Nampt Nicotinamide phosphoribosyltransferase, Mus musculus (entries 1 to 242 of 484)

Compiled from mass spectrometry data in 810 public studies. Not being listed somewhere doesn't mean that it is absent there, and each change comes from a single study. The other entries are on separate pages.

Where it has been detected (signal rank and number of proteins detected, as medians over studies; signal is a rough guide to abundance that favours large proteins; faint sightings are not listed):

ML-1 cells [no. 200 of 7000 (1 study)]
liver sinusoidal endothelial cells [no. 240 of 6500 (1 study)]
spinal cord macrophages [no. 270 of 8400 (1 study)]
MutuDC cells [no. 260 of 6400 (1 study)]
preosteoclasts [no. 240 of 5600 (1 study)]
forebrain [no. 280 of 7600 (1 study)]
lung fibroblasts [no. 320 of 7100 (1 study)]
alveolar macrophages [no. 240 of 4000 (1 study)]
glomeruli [no. 410 of 9700 (1 study)]
adipose tissue [no. 350 of 6500 (1 study)]
cultured microglia [no. 370 of 7000 (1 study)]
kidney abscess (Mus musculus with Staphylococcus aureus) [no. 210 of 2100 (1 study)]
cortical thymic epithelial cells [no. 260 of 2900 (1 study)]
N9 microglia [no. 380 of 6300 (1 study)]
pancreatic cancer organoids [no. 360 of 5100 (1 study)]
BV-2 cells [no. 390 of 6000 (5 studies, 130 to 590)]
abscess interface (Mus musculus with Staphylococcus aureus) [no. 240 of 2200 (1 study)]
brown adipose tissue [no. 330 of 3800 (12 studies, middle half 270 to 390)]
left ventricle [no. 360 of 4600 (7 studies, 140 to 1200)]
extensor digitorum longus muscle [no. 320 of 3400 (2 studies, 290 to 350)]
lymph node T cells [no. 470 of 7000 (1 study)]
spermatocytes [no. 470 of 7000 (1 study)]
lung neutrophils [no. 360 of 4000 (2 studies, 230 to 490)]
MH22a cells [no. 460 of 6300 (1 study)]
heart infarct border zone [no. 310 of 2900 (1 study)]
gonadal adipose tissue [no. 470 of 6400 (1 study)]
trachea [no. 210 of 1300 (1 study)]
brain endothelial cells [no. 320 of 3100 (7 studies, 63 to 720)]
B16 cells [no. 440 of 5600 (1 study)]
soleus muscle [no. 350 of 3500 (8 studies, middle half 300 to 510)]
activated splenocytes [no. 430 of 5000 (1 study)]
muscle-tendon junction [no. 350 of 3400 (1 study)]
immortalized bone marrow-derived macrophages [no. 400 of 4400 (5 studies, 230 to 510)]
LM3 cells [no. 470 of 5800 (1 study)]
kidney glomerulus [no. 580 of 8800 (1 study)]
right ventricle [no. 440 of 4800 (4 studies, 300 to 1300)]
quadriceps muscle [no. 360 of 3100 (3 studies, 260 to 700)]
IMG microglial cells [no. 570 of 7700 (2 studies, 460 to 690)]
pluripotent stem cells [no. 550 of 7000 (1 study)]
podocytes [no. 490 of 5500 (2 studies, 360 to 620)]
diaphragm [no. 520 of 6100 (1 study)]
muscle [no. 400 of 3500 (3 studies, 280 to 470)]
rectus femoris muscle [no. 360 of 2700 (1 study)]
lung tumor [no. 500 of 5000 (2 studies, 310 to 690)]
retinal progenitor cells [no. 490 of 4700 (1 study)]
bone marrow-derived dendritic cells (Mus musculus with Murine coronavirus) [no. 360 of 2600 (1 study)]
cancer-associated fibroblasts [no. 540 of 5500 (1 study)]
BMA3.1A7 cells [no. 550 of 5500 (1 study)]
Pfa1 cells [no. 470 of 4100 (1 study)]
liver endothelial cells [no. 470 of 4100 (1 study)]
bone marrow-derived macrophages [no. 450 of 3600 (13 studies, middle half 200 to 580)]
RAW264.7 cells [no. 460 of 3800 (6 studies, 330 to 640)]
large intestine [no. 640 of 7300 (1 study)]
cardiomyocytes [no. 320 of 1800 (3 studies, 320 to 440)]
heart [no. 450 of 3400 (37 studies, middle half 380 to 680)]
cytotoxic T cells [no. 630 of 6600 (5 studies, 580 to 1200)]
kidney [no. 540 of 4800 (28 studies, middle half 450 to 720)]
flexor digitorum brevis muscle [no. 320 of 1700 (1 study)]
J774A.1 cells [no. 610 of 5900 (1 study)]
right atrium [no. 590 of 5500 (2 studies, 560 to 620)]
peritoneal mast cells [no. 540 of 4700 (1 study)]
B16-F10 cells [no. 680 of 7400 (1 study)]
heart left ventricle [no. 400 of 2500 (8 studies, middle half 350 to 590)]
cortical GFP-negative cells [no. 510 of 3900 (2 studies, 360 to 660)]
gastruloids [no. 580 of 5000 (1 study)]
mast cells [no. 660 of 6600 (1 study)]
nucleus pulposus [no. 550 of 4300 (1 study)]
T-cell blasts [no. 560 of 4100 (1 study)]
B cells [no. 680 of 6000 (3 studies, 220 to 1100)]
peripheral nerve [no. 480 of 2900 (1 study)]
left atrium [no. 650 of 5300 (2 studies, 570 to 720)]
splenic red pulp macrophages [no. 720 of 6400 (1 study)]
subcutaneous adipose tissue [no. 710 of 6200 (2 studies, 500 to 910)]
pericytes [no. 640 of 5000 (1 study)]
kidney cortex [no. 380 of 1700 (2 studies, 270 to 500)]
dorsal root ganglion macrophages [no. 400 of 1900 (1 study)]
T cells [no. 730 of 6100 (3 studies, 620 to 1600)]
subcutaneous white adipose tissue [no. 730 of 6100 (3 studies, 460 to 800)]
epididymal white adipose tissue [no. 660 of 4800 (5 studies, 450 to 1200)]
LLC cells [no. 710 of 5500 (1 study)]
skeletal muscle [no. 570 of 3200 (16 studies, middle half 360 to 710)]
visceral adipose tissue [no. 800 of 6300 (2 studies, 670 to 940)]
immortalized macrophages [no. 600 of 3400 (2 studies, 440 to 760)]
bone marrow-derived dendritic cells [no. 550 of 2900 (2 studies, 340 to 750)]
thymus [no. 900 of 7800 (3 studies, 840 to 1100)]
ovary [no. 850 of 6900 (2 studies, 660 to 1000)]
gastrocnemius muscle [no. 560 of 3100 (6 studies, 300 to 860)]
neuroblastoma tumor [no. 930 of 8200 (2 studies, 810 to 1100)]
tendon [no. 630 of 3600 (1 study)]
macrophages [no. 770 of 5500 (2 studies, 760 to 790)]
AML cells [no. 780 of 5600 (1 study)]
Th2 cells [no. 890 of 7200 (2 studies, 800 to 980)]
Hoxb8-derived macrophages [no. 760 of 5100 (2 studies, 620 to 890)]
alveolar type 2 cells [no. 660 of 3700 (1 study)]
glomerular endothelial cells [no. 690 of 4000 (1 study)]
glomerulus [no. 710 of 4200 (5 studies, 550 to 1500)]
skin fibroblasts [no. 820 of 5400 (1 study)]
kidney (Mus musculus with Mouse kidney parvovirus) [no. 510 of 2100 (1 study)]
Hoxb8-derived neutrophils [no. 700 of 3900 (1 study)]
tibialis anterior muscle [no. 500 of 1900 (4 studies, 360 to 1500)]
Ba/F3 cells [no. 800 of 4900 (3 studies, 530 to 840)]
lung [no. 810 of 5000 (21 studies, middle half 630 to 1300)]
mesangial cells [no. 670 of 3500 (1 study)]
peritoneal macrophages [no. 950 of 6800 (1 study)]
E0771 cells [no. 900 of 6000 (1 study)]
embryonic stem cells [no. 810 of 4900 (26 studies, middle half 570 to 1200)]
small intestine [no. 910 of 6000 (2 studies, 300 to 1500)]
bone marrow monocytes [no. 750 of 4100 (1 study)]
thoracic aorta [no. 1100 of 7900 (1 study)]
liver [no. 810 of 4600 (92 studies, middle half 660 to 920)]
bone marrow inflammatory monocytes [no. 970 of 6700 (1 study)]
CLU177 cells [no. 770 of 4100 (1 study)]
CD8+ T cells [no. 970 of 6500 (15 studies, middle half 610 to 1300)]
midbrain [no. 860 of 5100 (1 study)]
forearm bone [no. 990 of 6400 (1 study)]
bronchoalveolar lavage fluid [no. 540 of 1900 (2 studies, 500 to 580)]
activated B cells [no. 1100 of 7800 (2 studies, 640 to 1500)]
spermatogonia [no. 960 of 5900 (2 studies, 910 to 1000)]
colon epithelial cells [no. 940 of 5800 (4 studies, 700 to 2500)]
posterior presomitic mesoderm [no. 1100 of 7400 (1 study)]
microglia [no. 940 of 5600 (10 studies, middle half 830 to 1300)]
spleen [no. 1000 of 6300 (12 studies, middle half 590 to 1200)]
kidney tubules [no. 980 of 6100 (2 studies, 890 to 1100)]
primary hepatocytes [no. 880 of 4900 (2 studies, 710 to 1100)]
embryo head [no. 1100 of 7400 (1 study)]
induced regulatory T cells [no. 780 of 3800 (1 study)]
activated T cells [no. 610 of 2300 (1 study)]
bEnd.3 cells [no. 940 of 5300 (2 studies, 800 to 1100)]
head [no. 980 of 5800 (1 study)]
somites [no. 1100 of 7500 (1 study)]
embryonic cerebral cortex [no. 1000 of 6200 (2 studies, 720 to 1300)]
EpH4 cells [no. 560 of 1800 (1 study)]
pancreatic cancer cells [no. 1100 of 7100 (1 study)]
CGR8 cells [no. 1000 of 6000 (1 study)]
jejunum [no. 1100 of 6700 (2 studies, 780 to 1400)]
testis [no. 980 of 5500 (8 studies, middle half 930 to 1000)]
NSC-34 cells [no. 1100 of 6300 (1 study)]
3T3-L1 adipocytes [no. 740 of 3000 (1 study)]
monocytic MDSCs [no. 600 of 1900 (1 study)]
back skin dermis [no. 610 of 1900 (1 study)]
triceps brachii muscle [no. 630 of 2000 (1 study)]
small cell lung cancer cells [no. 1100 of 5700 (1 study)]
spleen B cells [no. 1100 of 5900 (2 studies, 990 to 1200)]
femur [no. 1100 of 6200 (1 study)]
anterior presomitic mesoderm [no. 1200 of 7500 (1 study)]
renal proximal tubule cells [no. 650 of 2000 (1 study)]
pelvis [no. 1100 of 6100 (1 study)]
peritoneal exudate cells [no. 1000 of 4700 (1 study)]
lineage-negative bone marrow cells [no. 920 of 4000 (1 study)]
neural progenitor cells [no. 990 of 4600 (2 studies, 540 to 1400)]
neocortex [no. 1100 of 5100 (1 study)]
CD4+ T cells [no. 1200 of 6600 (8 studies, middle half 980 to 1400)]
GT1-7 cells [no. 900 of 3700 (1 study)]
synovial fluid [no. 650 of 2000 (1 study)]
nucleus accumbens [no. 1100 of 5400 (1 study)]
lung adenocarcinoma cells [no. 1100 of 5500 (1 study)]
thalamus [no. 1400 of 8800 (1 study)]
reprogrammed hepatocytes [no. 920 of 3800 (1 study)]
Hoxb8 progenitor cells [no. 1000 of 4800 (1 study)]
Th17 cells [no. 1000 of 4600 (2 studies, 520 to 1500)]
forebrain excitatory neurons [no. 1000 of 4700 (1 study)]
intestinal organoids [no. 1000 of 4600 (3 studies, 760 to 1700)]
ileum [no. 940 of 3800 (2 studies, 520 to 1400)]
activated CD4+ T cells [no. 1100 of 4600 (2 studies)]
Paneth cells (Mus musculus with Salmonella enterica) [no. 1100 of 4600 (1 study)]
sciatic nerve [no. 1200 of 5500 (6 studies, 500 to 1900)]
bone marrow-derived macrophages (Mus musculus with Mycobacterium avium) [no. 720 of 2100 (1 study)]
Paneth cells [no. 1100 of 4600 (1 study)]
cultured hippocampal neurons [no. 1100 of 4400 (1 study)]
round spermatids [no. 1200 of 6100 (2 studies, 1200 to 1300)]
hematopoietic progenitor cells [no. 1300 of 6600 (1 study)]
cecal submucosal edema [no. 730 of 2100 (1 study)]
ear dermis [no. 720 of 2000 (1 study)]
bone marrow neutrophils [no. 1000 of 4000 (3 studies, 500 to 1100)]
intestine [no. 1500 of 7600 (3 studies, 880 to 2700)]
spinal cord neural stem cells [no. 1200 of 5400 (1 study)]
preCFU-E bone marrow progenitors [no. 1100 of 4400 (1 study)]
type II pneumocytes [no. 670 of 1600 (1 study)]
gonadal white adipocytes [no. 1500 of 7600 (1 study)]
MEF cells [no. 1200 of 5100 (1 study)]
cortical neurons (Mus musculus with West Nile virus) [no. 1200 of 4800 (1 study)]
natural killer cells [no. 1100 of 4600 (2 studies, 930 to 1400)]
dorsal root ganglion [no. 1500 of 7900 (3 studies, 1400 to 1700)]
prostate [no. 950 of 3100 (2 studies, 850 to 1000)]
marginal zone B cells [no. 1200 of 4900 (1 study)]
spleen T cells [no. 990 of 3300 (1 study)]
splenic marginal zone B cells [no. 1200 of 4900 (1 study)]
colonic mucus [no. 680 of 1500 (1 study)]
NIH-3T3 cells [no. 1200 of 4600 (8 studies, middle half 990 to 1300)]
iKras PDAC cells [no. 1200 of 5100 (1 study)]
paw skin [no. 1500 of 6900 (2 studies, 1200 to 1700)]
colon [no. 1000 of 3300 (12 studies, middle half 680 to 1100)]
neural retina [no. 1400 of 6200 (2 studies, 960 to 1800)]
γδT17 cells [no. 1400 of 6100 (1 study)]
proximal colon [no. 1400 of 5900 (1 study)]
osteoclasts [no. 1000 of 3400 (1 study)]
hepatocytes [no. 1300 of 5300 (4 studies, 1000 to 1900)]
distal colon [no. 1400 of 6000 (1 study)]
bone marrow pro/pre-B cells [no. 1200 of 4200 (1 study)]
aorta [no. 950 of 2800 (6 studies, 460 to 1400)]
ventral tegmental area [no. 1000 of 3200 (1 study)]
C2C12 myoblasts [no. 760 of 1700 (1 study)]
aortic arch [no. 810 of 1900 (2 studies, 550 to 1100)]
bone marrow [no. 1200 of 4400 (4 studies, 370 to 1500)]
embryo [no. 1400 of 5400 (2 studies, 920 to 1800)]
cecum [no. 1200 of 4200 (1 study)]
blood progenitor cells [no. 1700 of 8300 (1 study)]
cornea [no. 630 of 1100 (1 study)]
reticulocytes [no. 830 of 2000 (1 study)]
leukemia stem cells [no. 1500 of 6100 (2 studies, 1200 to 1700)]
pancreatic islets [no. 1400 of 5900 (5 studies, 1000 to 1800)]
cortex [no. 1200 of 4200 (3 studies, 1100 to 1700)]
striatum [no. 1400 of 5400 (8 studies, middle half 1200 to 1700)]
preMegE bone marrow progenitors [no. 1200 of 4200 (1 study)]
cortico-hippocampal neurons [no. 1200 of 3800 (1 study)]
cortical astrocytes [no. 1600 of 6500 (1 study)]
sublingual gland [no. 1200 of 3900 (1 study)]
KPK cells [no. 1200 of 3700 (1 study)]
hypothalamus [no. 1500 of 6000 (7 studies, 750 to 2100)]
cerebral cortex [no. 1300 of 4800 (14 studies, middle half 1200 to 1500)]
blood myeloid cells [no. 1500 of 6000 (1 study)]
brain [no. 1400 of 5100 (41 studies, middle half 1100 to 1700)]
RAW264.7 cells (Mus musculus with Streptococcus suis) [no. 1000 of 2800 (1 study)]
cortical projection neurons [no. 750 of 1400 (1 study)]
naive CD4+ T cells [no. 1200 of 3500 (4 studies, 1000 to 1400)]
hepatocellular carcinoma tumor [no. 660 of 1100 (1 study)]
blood plasma [no. 980 of 2400 (1 study)]
CT26 cells [no. 920 of 2100 (1 study)]
C2C12 cells [no. 1600 of 6100 (2 studies, 1300 to 1800)]
mIMCD-3 cells [no. 1400 of 5100 (2 studies, 1200 to 1700)]
dentate gyrus granule cell layer [no. 1200 of 3700 (1 study)]
hippocampal CA pyramidal cell layer [no. 1300 of 3800 (1 study)]
colon (Mus musculus with Citrobacter rodentium) [no. 1400 of 4700 (1 study)]
skeletal muscle fibers [no. 840 of 1700 (2 studies, 720 to 970)]
submandibular gland [no. 1300 of 3900 (1 study)]
cortical neurons [no. 1500 of 5500 (7 studies, 1400 to 3200)]
skin [no. 1100 of 2700 (3 studies, 620 to 1900)]
spinal cord stem cell cultures [no. 1500 of 4900 (1 study)]
back skin [no. 1300 of 3600 (1 study)]
calvaria [no. 1400 of 4600 (1 study)]
gonadal white adipose tissue [no. 690 of 1000 (1 study)]
fibroblasts [no. 1700 of 6400 (2 studies, 1400 to 2000)]